Protein abundance in human HEK293T cells (1 to 263 of 4477)

HEK293T is a widely used human embryonic kidney cell line that carries the SV40 large T antigen and is easy to transfect. Here, proteins from the cells were separated by SDS–PAGE, digested in-gel with trypsin, and measured by label-free mass spectrometry. The profiling was part of a study of how ribosome loading and unloading on mRNAs shapes translation and mRNA stability.

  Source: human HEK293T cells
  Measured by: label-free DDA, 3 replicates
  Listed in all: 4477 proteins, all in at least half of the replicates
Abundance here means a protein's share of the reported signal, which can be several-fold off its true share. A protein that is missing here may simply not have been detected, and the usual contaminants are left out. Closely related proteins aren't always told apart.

1. H4C1 (Histone H4) [2.2%]
2. H2AC18 (Histone H2A type 2-A) [2.1%]
3. EEF1A1 (Elongation factor 1-alpha 1) [1.8%]
4. H2BC12 (Histone H2B type 1-K) [1.6%]
5. GAPDH (Glyceraldehyde-3-phosphate dehydrogenase) [1.5%]
6. ACTB (Actin, cytoplasmic 1) [1.4%]
7. HSP90AA1 (Heat shock protein HSP 90-alpha) [1.2%]
8. ENO1 (Alpha-enolase) [1.1%]
9. TUBB (Tubulin beta chain) [1.1%]
10. EEF2 (Elongation factor 2) [1%]
11. H3C1 (Histone H3.1) [1%]
12. HSPA8 (Heat shock cognate 71 kDa protein) [0.99%]
13. LDHB (L-lactate dehydrogenase B chain) [0.94%]
14. TUBA1A (Tubulin alpha-1A chain) [0.89%]
15. SLC25A5 (ADP/ATP translocase 2) [0.8%]
16. HNRNPA2B1 (Heterogeneous nuclear ribonucleoproteins A2/B1) [0.76%]
17. H1-3 (Histone H1.3) [0.75%]
18. RPS27A (Ubiquitin-ribosomal protein eS31 fusion protein) [0.74%]
19. LDHA (L-lactate dehydrogenase A chain) [0.74%]
20. HSPA1B (Heat shock 70 kDa protein 1B) [0.73%]
21. YWHAE (14-3-3 protein epsilon) [0.72%]
22. HSPD1 (60 kDa heat shock protein, mitochondrial) [0.72%]
23. HSP90AB1 (Heat shock protein HSP 90-beta) [0.66%]
24. PRDX1 (Peroxiredoxin-1) [0.61%]
25. PKM (Pyruvate kinase PKM) [0.56%]
26. ALDOA (Fructose-bisphosphate aldolase A) [0.5%]
27. EIF4A1 (Eukaryotic initiation factor 4A-I) [0.49%]
28. RPS3 (Small ribosomal subunit protein uS3) [0.48%]
29. NPM1 (Nucleophosmin) [0.47%]
30. HNRNPC (Heterogeneous nuclear ribonucleoproteins C1/C2) [0.44%]
31. MDH2 (Malate dehydrogenase, mitochondrial) [0.44%]
32. TPI1 (Triosephosphate isomerase) [0.43%]
33. NME1 (Nucleoside diphosphate kinase A) [0.42%]
34. PPIA (Peptidyl-prolyl cis-trans isomerase A) [0.42%]
35. RPS3A (Small ribosomal subunit protein eS1) [0.4%]
36. RPS9 (Small ribosomal subunit protein uS4) [0.4%]
37. RACK1 (Small ribosomal subunit protein RACK1) [0.39%]
38. EEF1G (Elongation factor 1-gamma) [0.38%]
39. VIM (Vimentin) [0.38%]
40. HNRNPU (Heterogeneous nuclear ribonucleoprotein U) [0.37%]
41. HNRNPK (Heterogeneous nuclear ribonucleoprotein K) [0.37%]
42. RPL6 (Large ribosomal subunit protein eL6) [0.36%]
43. RPLP0 (Large ribosomal subunit protein uL10) [0.36%]
44. NCL (Nucleolin) [0.36%]
45. CLTC (Clathrin heavy chain 1) [0.35%]
46. RPL7 (Large ribosomal subunit protein uL30) [0.35%]
47. PARP1 (Poly [ADP-ribose] polymerase 1) [0.34%]
48. RPS16 (Small ribosomal subunit protein uS9) [0.34%]
49. RPS4X (Small ribosomal subunit protein eS4, X isoform) [0.33%]
50. RAN (GTP-binding nuclear protein Ran) [0.33%]
51. RPS2 (Small ribosomal subunit protein uS5) [0.32%]
52. CCT8 (T-complex protein 1 subunit theta) [0.31%]
53. RPL4 (Large ribosomal subunit protein uL4) [0.3%]
54. HNRNPA1 (Heterogeneous nuclear ribonucleoprotein A1) [0.3%]
55. CCT3 (T-complex protein 1 subunit gamma) [0.3%]
56. RPL7A (Large ribosomal subunit protein eL8) [0.3%]
57. ATP5F1B (ATP synthase F(1) complex subunit beta, mitochondrial) [0.29%]
58. PRDX6 (Peroxiredoxin-6) [0.28%]
59. ATP5F1A (ATP synthase F(1) complex subunit alpha, mitochondrial) [0.28%]
60. UBA1 (Ubiquitin-like modifier-activating enzyme 1) [0.27%]
61. CCT4 (T-complex protein 1 subunit delta) [0.27%]
62. RPSA (Small ribosomal subunit protein uS2) [0.27%]
63. RPS13 (Small ribosomal subunit protein uS15) [0.26%]
64. CKB (Creatine kinase B-type) [0.25%]
65. DHX9 (ATP-dependent RNA helicase A) [0.24%]
66. TCP1 (T-complex protein 1 subunit alpha) [0.24%]
67. RPL13 (Large ribosomal subunit protein eL13) [0.24%]
68. RPS8 (Small ribosomal subunit protein eS8) [0.24%]
69. HNRNPH1 (Heterogeneous nuclear ribonucleoprotein H) [0.23%]
70. FASN (Fatty acid synthase) [0.23%]
71. CCT6A (T-complex protein 1 subunit zeta) [0.23%]
72. ACLY (ATP-citrate synthase) [0.23%]
73. HNRNPM (Heterogeneous nuclear ribonucleoprotein M) [0.23%]
74. DDX17 (Probable ATP-dependent RNA helicase DDX17) [0.23%]
75. PHB2 (Prohibitin-2) [0.23%]
76. CCT7 (T-complex protein 1 subunit eta) [0.23%]
77. CCT2 (T-complex protein 1 subunit beta) [0.22%]
78. PABPC1 (Polyadenylate-binding protein 1) [0.22%]
79. RPL18 (Large ribosomal subunit protein eL18) [0.22%]
80. PGAM1 (Phosphoglycerate mutase 1) [0.21%]
81. PGK1 (Phosphoglycerate kinase 1) [0.21%]
82. RPL13A (Large ribosomal subunit protein uL13) [0.21%]
83. RPL5 (Large ribosomal subunit protein uL18) [0.2%]
84. PLS3 (Plastin-3) [0.2%]
85. RPS11 (Small ribosomal subunit protein uS17) [0.2%]
86. RPL10A (Large ribosomal subunit protein uL1) [0.2%]
87. RPS18 (Small ribosomal subunit protein uS13) [0.19%]
88. XRCC5 (X-ray repair cross-complementing protein 5) [0.19%]
89. HNRNPDL (Heterogeneous nuclear ribonucleoprotein D-like) [0.19%]
90. CCT5 (T-complex protein 1 subunit epsilon) [0.19%]
91. PFN1 (Profilin-1) [0.19%]
92. SFPQ (Splicing factor, proline- and glutamine-rich) [0.18%]
93. DDX39B (Spliceosome RNA helicase DDX39B) [0.18%]
94. EEF1B2 (Elongation factor 1-beta) [0.18%]
95. RPL18A (Large ribosomal subunit protein eL20) [0.18%]
96. LRPPRC (Leucine-rich PPR motif-containing protein, mitochondrial) [0.18%]
97. KPNB1 (Importin subunit beta-1) [0.17%]
98. ILF3 (Interleukin enhancer-binding factor 3) [0.17%]
99. HSPA5 (Endoplasmic reticulum chaperone BiP) [0.17%]
100. XRCC6 (X-ray repair cross-complementing protein 6) [0.17%]
101. RPS7 (Small ribosomal subunit protein eS7) [0.17%]
102. PHGDH (D-3-phosphoglycerate dehydrogenase) [0.17%]
103. RPL3 (Large ribosomal subunit protein uL3) [0.17%]
104. RPS25 (Small ribosomal subunit protein eS25) [0.17%]
105. PPA1 (Inorganic pyrophosphatase) [0.17%]
106. ANXA5 (Annexin A5) [0.17%]
107. RPS15A (Small ribosomal subunit protein uS8) [0.17%]
108. CA2 (Carbonic anhydrase 2) [0.17%]
109. RPLP2 (Large ribosomal subunit protein P2) [0.17%]
110. VCP (Transitional endoplasmic reticulum ATPase) [0.16%]
111. PCNA (Proliferating cell nuclear antigen) [0.16%]
112. GSTP1 (Glutathione S-transferase P) [0.16%]
113. HSPE1 (10 kDa heat shock protein, mitochondrial) [0.16%]
114. AHCY (Adenosylhomocysteinase) [0.16%]
115. RPS10 (Small ribosomal subunit protein eS10) [0.16%]
116. CFL1 (Cofilin-1) [0.16%]
117. RPS6 (Small ribosomal subunit protein eS6) [0.16%]
118. GPI (Glucose-6-phosphate isomerase) [0.16%]
119. RPL12 (Large ribosomal subunit protein uL11) [0.15%]
120. MTHFD1 (C-1-tetrahydrofolate synthase, cytoplasmic) [0.15%]
121. MYH9 (Myosin-9) [0.15%]
122. YARS1 (Tyrosine--tRNA ligase, cytoplasmic) [0.15%]
123. DDX21 (Nucleolar RNA helicase 2) [0.15%]
124. C1QBP (Complement component 1 Q subcomponent-binding protein, mitochondrial) [0.15%]
125. H2BC20P (Putative histone H2B type 2-C) [0.15%]
126. GLO1 (Lactoylglutathione lyase) [0.15%]
127. HSP90B1 (Endoplasmin) [0.15%]
128. GART (Trifunctional purine biosynthetic protein adenosine-3) [0.15%]
129. DDX5 (Probable ATP-dependent RNA helicase DDX5) [0.15%]
130. NACA (Nascent polypeptide-associated complex subunit alpha, muscle-specific form) [0.15%]
131. RPL10 (Large ribosomal subunit protein uL16) [0.15%]
132. RPL23A (Large ribosomal subunit protein uL23) [0.14%]
133. HSPA9 (Stress-70 protein, mitochondrial) [0.14%]
134. PRPF8 (Pre-mRNA-processing-splicing factor 8) [0.14%]
135. PHB1 (Prohibitin 1) [0.14%]
136. GANAB (Neutral alpha-glucosidase AB) [0.14%]
137. TKT (Transketolase) [0.14%]
138. AKR1B1 (Aldo-keto reductase family 1 member B1) [0.14%]
139. PRDX2 (Peroxiredoxin-2) [0.14%]
140. HNRNPR (Heterogeneous nuclear ribonucleoprotein R) [0.14%]
141. RPS20 (Small ribosomal subunit protein uS10) [0.14%]
142. PPIB (Peptidyl-prolyl cis-trans isomerase B) [0.13%]
143. RPL27 (Large ribosomal subunit protein eL27) [0.13%]
144. RPL24 (Large ribosomal subunit protein eL24) [0.13%]
145. RPS19 (Small ribosomal subunit protein eS19) [0.13%]
146. CSE1L (Exportin-2) [0.13%]
147. STIP1 (Stress-induced-phosphoprotein 1) [0.13%]
148. PAICS (Bifunctional phosphoribosylaminoimidazole carboxylase/phosphoribosylaminoimidazole succinocarboxamide synthetase) [0.13%]
149. DDX3X (ATP-dependent RNA helicase DDX3X) [0.13%]
150. YWHAZ (14-3-3 protein zeta/delta) [0.13%]
151. IMPDH2 (Inosine-5'-monophosphate dehydrogenase 2) [0.13%]
152. RPS12 (Small ribosomal subunit protein eS12) [0.13%]
153. MIF (Macrophage migration inhibitory factor) [0.13%]
154. SNRNP200 (U5 small nuclear ribonucleoprotein 200 kDa helicase) [0.13%]
155. VDAC1 (Non-selective voltage-gated ion channel VDAC1) [0.13%]
156. RPL8 (Large ribosomal subunit protein uL2) [0.13%]
157. VDAC2 (Non-selective voltage-gated ion channel VDAC2) [0.13%]
158. KPNA2 (Importin subunit alpha-1) [0.12%]
159. PDIA3 (Protein disulfide-isomerase A3) [0.12%]
160. PTBP1 (Polypyrimidine tract-binding protein 1) [0.12%]
161. ACTC1 (Actin, alpha cardiac muscle 1) [0.12%]
162. RBBP7 (Histone-binding protein RBBP7) [0.12%]
163. IPO5 (Importin-5) [0.12%]
164. ANP32A (Acidic leucine-rich nuclear phosphoprotein 32 family member A) [0.12%]
165. PSAT1 (Phosphoserine aminotransferase) [0.12%]
166. ATIC (Bifunctional purine biosynthesis protein ATIC) [0.12%]
167. SHMT2 (Serine hydroxymethyltransferase, mitochondrial) [0.12%]
168. EIF3A (Eukaryotic translation initiation factor 3 subunit A) [0.12%]
169. CS (Citrate synthase, mitochondrial) [0.12%]
170. PA2G4 (Proliferation-associated protein 2G4) [0.12%]
171. DDB1 (DNA damage-binding protein 1) [0.12%]
172. ILF2 (Interleukin enhancer-binding factor 2) [0.12%]
173. EIF5A (Eukaryotic translation initiation factor 5A-1) [0.12%]
174. P4HB (Protein disulfide-isomerase) [0.12%]
175. MDH1 (Malate dehydrogenase, cytoplasmic) [0.12%]
176. RPS5 (Small ribosomal subunit protein uS7) [0.12%]
177. RPL17 (Large ribosomal subunit protein uL22) [0.12%]
178. EPRS1 (Bifunctional glutamate/proline--tRNA ligase) [0.12%]
179. RAB1B (Ras-related protein Rab-1B) [0.12%]
180. RPL23 (Large ribosomal subunit protein uL14) [0.12%]
181. SRSF7 (Serine/arginine-rich splicing factor 7) [0.12%]
182. CANX (Calnexin) [0.12%]
183. TUFM (Elongation factor Tu, mitochondrial) [0.11%]
184. PCBP2 (Poly(rC)-binding protein 2) [0.11%]
185. HPRT1 (Hypoxanthine-guanine phosphoribosyltransferase) [0.11%]
186. GDI2 (Rab GDP dissociation inhibitor beta) [0.11%]
187. SF3B3 (Splicing factor 3B subunit 3) [0.11%]
188. RPS14 (Small ribosomal subunit protein uS11) [0.11%]
189. RPL15 (Large ribosomal subunit protein eL15) [0.11%]
190. LRRC59 (Leucine-rich repeat-containing protein 59) [0.11%]
191. NONO (Non-POU domain-containing octamer-binding protein) [0.11%]
192. NME2 (Nucleoside diphosphate kinase B) [0.11%]
193. RPL14 (Large ribosomal subunit protein eL14) [0.11%]
194. IARS1 (Isoleucine--tRNA ligase, cytoplasmic) [0.11%]
195. RPL19 (Large ribosomal subunit protein eL19) [0.11%]
196. SLC25A3 (Solute carrier family 25 member 3) [0.11%]
197. PRPS1 (Ribose-phosphate pyrophosphokinase 1) [0.11%]
198. FBL (rRNA 2'-O-methyltransferase fibrillarin) [0.11%]
199. CDK1 (Cyclin-dependent kinase 1) [0.1%]
200. TARS1 (Threonine--tRNA ligase 1, cytoplasmic) [0.1%]
201. CAND1 (Cullin-associated NEDD8-dissociated protein 1) [0.1%]
202. SRSF1 (Serine/arginine-rich splicing factor 1) [0.1%]
203. PEBP1 (Phosphatidylethanolamine-binding protein 1) [0.1%]
204. RPL35 (Large ribosomal subunit protein uL29) [0.1%]
205. KHSRP (Far upstream element-binding protein 2) [0.099%]
206. EIF4A3 (Eukaryotic initiation factor 4A-III) [0.099%]
207. MYBBP1A (Myb-binding protein 1A) [0.098%]
208. XPO1 (Exportin-1) [0.098%]
209. EEF1D (Elongation factor 1-delta) [0.098%]
210. SNRPB (Small nuclear ribonucleoprotein-associated proteins B and B') [0.098%]
211. MATR3 (Matrin-3) [0.097%]
212. HSPA4 (Heat shock 70 kDa protein 4) [0.097%]
213. TALDO1 (Transaldolase) [0.097%]
214. RPS26 (Small ribosomal subunit protein eS26) [0.097%]
215. PRDX3 (Thioredoxin-dependent peroxide reductase, mitochondrial) [0.096%]
216. TAGLN2 (Transgelin-2) [0.095%]
217. RPL27A (Large ribosomal subunit protein uL15) [0.094%]
218. PCBP1 (Poly(rC)-binding protein 1) [0.094%]
219. EFTUD2 (116 kDa U5 small nuclear ribonucleoprotein component) [0.093%]
220. IGF2BP1 (Insulin-like growth factor 2 mRNA-binding protein 1) [0.092%]
221. HNRNPA3 (Heterogeneous nuclear ribonucleoprotein A3) [0.091%]
222. RPL21 (Large ribosomal subunit protein eL21) [0.091%]
223. HNRNPD (Heterogeneous nuclear ribonucleoprotein D0) [0.09%]
224. ACTN4 (Alpha-actinin-4) [0.09%]
225. UCHL1 (Ubiquitin carboxyl-terminal hydrolase isozyme L1) [0.09%]
226. HNRNPL (Heterogeneous nuclear ribonucleoprotein L) [0.088%]
227. RUVBL2 (RuvB-like 2) [0.088%]
228. PARK7 (Parkinson disease protein 7) [0.088%]
229. FKBP4 (Peptidyl-prolyl cis-trans isomerase FKBP4) [0.087%]
230. ALDH18A1 (Delta-1-pyrroline-5-carboxylate synthase) [0.087%]
231. RPL26 (Large ribosomal subunit protein uL24) [0.087%]
232. ARF5 (ADP-ribosylation factor 5) [0.087%]
233. OAT (Ornithine aminotransferase, mitochondrial) [0.086%]
234. TRIM28 (Transcription intermediary factor 1-beta) [0.085%]
235. PPP2R1A (Serine/threonine-protein phosphatase 2A 65 kDa regulatory subunit A alpha isoform) [0.085%]
236. EIF3B (Eukaryotic translation initiation factor 3 subunit B) [0.085%]
237. RPL11 (Large ribosomal subunit protein uL5) [0.085%]
238. RARS1 (Arginine--tRNA ligase, cytoplasmic) [0.084%]
239. HMGB1 (High mobility group protein B1) [0.084%]
240. TRAP1 (Heat shock protein 75 kDa, mitochondrial) [0.084%]
241. TUBA1C (Tubulin alpha-1C chain) [0.084%]
242. DHX15 (ATP-dependent RNA helicase DHX15) [0.083%]
243. ATP1A1 (Sodium/potassium-transporting ATPase subunit alpha-1) [0.082%]
244. GOT2 (Aspartate aminotransferase, mitochondrial) [0.082%]
245. ARF1 (ADP-ribosylation factor 1) [0.081%]
246. RUVBL1 (RuvB-like 1) [0.081%]
247. ELAVL1 (ELAV-like protein 1) [0.08%]
248. PPP1CA (Serine/threonine-protein phosphatase PP1-alpha catalytic subunit) [0.079%]
249. RPL22 (Large ribosomal subunit protein eL22) [0.079%]
250. ANXA2 (Annexin A2) [0.079%]
251. MSN (Moesin) [0.079%]
252. ST13 (Hsc70-interacting protein) [0.078%]
253. RPL30 (Large ribosomal subunit protein eL30) [0.078%]
254. MACROH2A1 (Core histone macro-H2A.1) [0.078%]
255. COPA (Coatomer subunit alpha) [0.078%]
256. SSRP1 (FACT complex subunit SSRP1) [0.077%]
257. H3-7 (Histone H3-7) [0.077%]
258. DDX46 (Probable ATP-dependent RNA helicase DDX46) [0.077%]
259. RPLP1 (Large ribosomal subunit protein P1) [0.077%]
260. PSME3 (Proteasome activator complex subunit 3) [0.076%]
261. RPL35A (Large ribosomal subunit protein eL33) [0.076%]
262. HSPH1 (Heat shock protein 105 kDa) [0.075%]
263. DARS1 (Aspartate--tRNA ligase, cytoplasmic) [0.075%]

Core histones, translation elongation factors (EEF1A1, EEF2), glycolytic enzymes such as GAPDH, enolase and lactate dehydrogenase, and chaperones of the HSP70 and HSP90 families lead the list, as expected for a proliferating cultured line. Many small- and large-subunit ribosomal proteins also rank near the top, alongside abundant RNA-binding hnRNPs and nucleolar proteins such as nucleolin and nucleophosmin.